# FGL1, Fibrinogen-like protein 1 in Homo sapiens

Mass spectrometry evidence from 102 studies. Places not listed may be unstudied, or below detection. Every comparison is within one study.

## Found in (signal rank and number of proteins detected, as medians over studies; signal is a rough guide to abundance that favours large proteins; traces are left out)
- bile: #68 of 2000 (2 studies, 40 to 97)
- hepatocyte spheroids: #640 of 3200 (3 studies, 570 to 940)
- blood serum: #300 of 630 (3 studies, 220 to 470)
- blood plasma: #260 of 460 (16 studies, middle half 210 to 360)
- liver spheroids: #760 of 3600 (2 studies, 680 to 840)
- exocrine pancreas: #1100 of 5800 (2 studies, 560 to 1600)
- glomerulus: #890 of 2700 (2 studies, 840 to 950)
- sperm: #1500 of 4000 (5 studies, 350 to 2700)
- primary hepatocytes: #1700 of 5400 (2 studies, 1700 to 1800)
- Huh7 cells: #2400 of 7400 (3 studies, 2400 to 3900)
- surgical drain fluid: #1200 of 1700 (1 study)
- liver: #2000 of 4900 (15 studies, middle half 1500 to 2400)
- Huh7 cells (Homo sapiens with SARS coronavirus): #2600 of 6500 (1 study)
- thrombus: #1600 of 2300 (1 study)
- hepatocytes: #2400 of 4500 (5 studies, 810 to 2700)
- metastatic pancreatic ductal adenocarcinoma tumor: #3100 of 7000 (1 study)
- HepG2 cells: #3400 of 8200 (7 studies, 2100 to 5900)
- kidney: #3200 of 6400 (1 study)
- skull: #2300 of 3300 (1 study)
- Huh7 cells (Homo sapiens with MERS coronavirus): #3500 of 6900 (1 study)
- Huh7 cells (Homo sapiens with Severe acute respiratory syndrome coronavirus 2): #3800 of 7600 (1 study)
- VL-17A cells: #4100 of 6100 (1 study)
- lung: #6000 of 9800 (2 studies, 4500 to 7500)

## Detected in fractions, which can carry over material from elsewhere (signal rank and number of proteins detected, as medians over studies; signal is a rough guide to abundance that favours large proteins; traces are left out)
- HCC4018 cells, culture medium: #39 of 1500 (1 study)
- HepaRG cells, culture medium: #41 of 260 (1 study)
- leukocyte- and platelet-rich fibrin, culture medium: #130 of 900 (1 study)
- blood plasma, depleted of abundant proteins: #330 of 1900 (8 studies, middle half 280 to 480)
- Huh7 cells, culture medium: #290 of 1400 (1 study)
- liver, S9 fraction: #250 of 850 (1 study)
- primary hepatocytes, culture medium: #250 of 870 (1 study)
- MHCC97L cells, culture medium: #320 of 1100 (1 study)
- engineered vascular tissue, ECM-enriched extract (guanidine): #1200 of 7800 (1 study)

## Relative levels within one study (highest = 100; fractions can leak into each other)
- hepatocytes 100, Kupffer cells 12
- HuH-1 cells 100, HepG2 cells 56, Hep3B cells 36, PLC/PRF/5 cells 6, down to Huh7 cells 1
- HepG2 cells 100, Jurkat cells 4, MCF7 cells 1
- HuH-1 cells 100, HepG2 cells 56, Hep3B cells 35, PLC/PRF/5 cells 6, down to Huh7 cells 1

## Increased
- rare dermatological genetic disease patients vs control patients, in blood plasma from adult human patients with a rare dermatological genetic disease vs blood plasma from adult human control patients: 4x (n=5)
- subacute spinal cord injury vs uninjured, in blood plasma of adult humans: 2x (n=15)
- COVID-19 patients vs healthy controls, in high-abundance-protein-depleted serum from adult humans: 1.5x (n=7)
- delivery vs third trimester of pregnancy, in serum from mothers in a mother-infant cohort: 3.3x (n=22)
- 78 weeks of antiviral treatment vs baseline, in serum of patients with chronic hepatitis B: 1.6x (n=103)
- subarachnoid hemorrhage vs control, in cerebrospinal fluid from human patients: 2.2x (n=4)
- 10 mM FAC vs untreated, in human Huh7 hepatoma cells: 1.6x (n=4)
- induced hepatocytes vs iPSCs, both control, in induced hepatocytes differentiated from human iPSCs in culture vs human induced pluripotent stem cells: quantified only in iHep control (n=5)
- day 17 of differentiation vs day 0 iPSCs, in human Ff-I01 iPSCs differentiated into hepatocyte-like cells in 2D culture: 93x (n=2)
- day 21 of differentiation vs day 0 iPSCs, in human Ff-I01 iPSCs differentiated into hepatocyte-like cells in 2D culture: 61x (n=3)
- hepatocellular carcinoma vs intrahepatic cholangiocarcinoma on normal liver, in fresh-frozen tumour tissue from patients with liver or bile duct cancers: 21x (n=6)
- reconditioning with whole blood vs decellularized, in tissue-engineered human veins: 3.6x (n=15)

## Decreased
- MIS-C fully recovered vs MIS-C acute stage, in blood plasma of children: 3.5x (n=8)
- activated platelet-rich plasma vs platelet-poor plasma, in blood plasma fractions of elderly patients after depletion of abundant proteins: 2.4x (n=32)
- 5 µM tebufenpyrad (24 h) vs DMSO solvent control, in culture medium of differentiated human HepaRG cells: 3.6x (n=3)
- 10 µM tebufenpyrad (24 h) vs DMSO solvent control, in culture medium of differentiated human HepaRG cells: 9.1x (n=3)
- 10 µM tebufenpyrad vs DMSO solvent control, 24 h, in culture medium of differentiated human HepaRG cells: 8.9x (n=3)
- MERS-CoV infection (24 h) vs mock, in human Huh7 hepatoma cells: 1.9x (n=3)
- 5 uM alpha-amanitin (24 h) vs DMSO control, in secretome (conditioned medium) of human Huh-7 cells: 2.2x (n=2)
- lymphocyte-rich hepatocellular carcinoma vs adjacent normal tissue, in formalin-fixed paraffin-embedded liver tissue from patients with hepatocellular carcinoma: 1.9x (n=13)
- squamous cell carcinoma vs adenocarcinoma, in early-stage non-small cell lung cancer tumours: 1.5x (n=32)
- IFN-γ (24 h) vs no IFN-γ, both with negative control siRNA, in human NCI-H1944 lung adenocarcinoma cells: 1.6x (n=3)
- IFN-γ (48 h) vs no IFN-γ, both with negative control siRNA, in human NCI-H1944 lung adenocarcinoma cells: 1.9x (n=3)
- IFN-γ (24 h) vs no IFN-γ, both with PTP4A1 siRNA, in human NCI-H1944 lung adenocarcinoma cells: 1.7x (n=3)
- IFN-γ (48 h) vs no IFN-γ, both with PTP4A1 siRNA, in human NCI-H1944 lung adenocarcinoma cells: 1.5x (n=3)

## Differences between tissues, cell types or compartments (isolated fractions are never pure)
- hepatic stellate cells vs hepatocytes, in Homo sapiens: quantified only in Hepatocytes (n=3)
- HepG2 cells vs PH5CH hepatocytes, in Homo sapiens: quantified only in HepG2 (n=3)
- liver sinusoidal endothelial cells vs hepatocytes, in Homo sapiens: quantified only in Hepatocytes (n=3)
- ductal organoids vs exocrine tissue, in Homo sapiens: quantified only in Exocrine tissue (n=2)
- islets vs exocrine tissue, non-pregnant, in Homo sapiens: 5.4x lower (n=6)